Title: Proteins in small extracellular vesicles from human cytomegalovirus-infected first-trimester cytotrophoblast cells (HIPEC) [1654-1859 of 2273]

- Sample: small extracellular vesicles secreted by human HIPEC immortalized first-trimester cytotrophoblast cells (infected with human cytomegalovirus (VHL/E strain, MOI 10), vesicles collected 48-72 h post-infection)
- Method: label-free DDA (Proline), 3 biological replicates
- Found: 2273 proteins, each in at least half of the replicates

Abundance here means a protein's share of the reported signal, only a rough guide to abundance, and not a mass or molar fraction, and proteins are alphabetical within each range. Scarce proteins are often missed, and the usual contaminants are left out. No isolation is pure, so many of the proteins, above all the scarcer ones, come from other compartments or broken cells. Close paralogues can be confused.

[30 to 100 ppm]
ATP5F1C; BOLA2; C1QTNF3; CHMP6; CHORDC1; CHP1; CTGF; DNPEP; DYNLT1; GSPT2; HLA-G; INPP5A; LONP1; PRKCB.
PSEN1; RAB4A; SFXN3; SH3BP4; TCF25; TENM3; UBE3A.

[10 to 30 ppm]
ABR; ACADL; ACBD3; ACTG2; ACTL6A; ADGRG6; ADPRHL2; AHCYL2; AIMP1; AKAP12; ALDH3A2; AMPD2; ANKRD13A; ARF1; ARHGAP17; ARVCF; ATL1; ATP5PB; ATP6V1E1; ATXN2.
BAIAP2L1; BANF1; CADM1; CARMIL1; CBX1; CCM2; CCS; CDC16; CLINT1; CNDP2; CNOT9; COL1A2; COL6A2; CPN1; CTDSP2; CTNNBL1; CUL4A; CUL5; CYB5R1; DAD1.
DCPS; DCTN4; DCTN5; DESI1; DGKA; DHX30; DIP2C; DKC1; DNAJC9; DNM1; DYNLL2; EIF2A; EIF2B3; EIF4B; EIF4H; ELMO2; EPB41L1; EPDR1; ERBIN; EXOC4.
EXOC5; FAF1; FAM171A2; FAT4; FIBP; FNBP1; GABARAP; GAPVD1; GNL1; GNPDA1; GNS; GPX4; GRWD1; GSTM2; GYS1; H3C1; HARS2; HCFC1; HIP1; HSP90B2P.
HSPBP1; IDH3B; IDI1; IFT52; IGF2BP2; ITGA1; KCNAB2; KIFAP3; KRT18; LAMTOR1; LARP4B; LETM1; LSM12; LSS; LUC7L2; MAP3K20; MAP4K5; MAPRE2; MCMBP; MINK1.
MLF2; MX1; MYRF; NAA25; NAP1L4; NDRG1; NEK7; NEXN; NIT1; NLN; NOP2; NOTCH2; NPEPL1; NUCB2; NUP107; OGDH; OPA1; PCDHGA11; PCDHGA5; PCYT2.
PDCD5; PDXDC1; PHLDB1; PIN4; PIP4K2A; POLR2H; PPP1R7; PPP2R5D; PPP2R5E; PPP4R1; PRKAA1; PRKACG; PRPF31; PRPF4; RAB39A; RAI14; RANBP6; RBM25; RBM39; RCN3.
RELL1; RFC2; RFC3; RFC5; RPA1; RPL26L1; RPS27L; RRAGC; S100A8; SAMM50; SAP18; SCAF4; SCCPDH; SEC24A; SEC63; SEMA3C; SF3A2; SLC39A10; SLC7A5; SMAD2.
SNRPC; SRSF2; STMN1; STRN3; STT3B; STUB1; SUCLA2; SUPT6H; TM9SF1; TMOD3; TMPO; TOMM40; UBAP2L; UBQLN4; UL88 from Human betaherpesvirus 5; UROD; USP15; VPS45; WDR77; WWP1.
XAB2; XPOT; ZDHHC5; ZMPSTE24; ZNF326.